== Drosophila melanogaster SmD3 Small nuclear ribonucleoprotein Sm D3 ==

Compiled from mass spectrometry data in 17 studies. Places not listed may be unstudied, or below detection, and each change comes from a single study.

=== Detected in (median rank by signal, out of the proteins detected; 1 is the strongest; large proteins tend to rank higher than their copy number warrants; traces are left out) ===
* S2 cells (Drosophila melanogaster with Cricket paralysis virus) — #590 of 1400 (1 study)
* S2 cells — #640 of 1400 (1 study)
* preblastoderm embryo extract — #870 of 2500 (1 study)
* prepupa — #1900 of 6900 (1 study)
* male accessory gland — #970 of 1600 (1 study)
* testis — #2000 of 5700 (1 study)
* head — #2000 of 5300 (3 studies, 1900 to 2100)
* S2R+ cells — #2000 of 4200 (1 study)
* larva — #2200 of 5100 (2 studies, 1500 to 3000)
* whole body — #2200 of 3100 (3 studies, 1300 to 2600)

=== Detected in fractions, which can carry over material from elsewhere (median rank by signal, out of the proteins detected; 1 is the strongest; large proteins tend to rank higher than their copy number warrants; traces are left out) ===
* L2-4 cells, chromatin — #160 of 3400 (1 study)
* embryo, nucleus — #170 of 3600 (1 study)
* L2-4 cells, soluble nuclear extract — #260 of 3800 (1 study)
* L2-4 cells, final pellet — #370 of 3300 (1 study)
* L2-4 cells, cytoplasm — #450 of 3300 (1 study)
* L2-4 cells, membranes — #540 of 3900 (1 study)
* Kc167 cells, nucleus — #560 of 3600 (1 study)

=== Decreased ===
* P. entomophila infection (6 h) vs uninfected, in dissected guts of adult male Drosophila melanogaster: 1.7× (n=5)
* P. entomophila infection (16 h) vs uninfected, in dissected guts of adult male Drosophila melanogaster: 1.7× (n=5)
* P. entomophila infection (16 h) vs uninfected, in dissected guts of adult female Drosophila melanogaster: 2.9× (n=5)

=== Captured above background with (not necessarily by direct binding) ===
* SmD3::HA pull-down vs no-tag control, in anti-HA pull-downs from wing imaginal discs of third-instar Drosophila melanogaster larvae: 5.3× (n=4)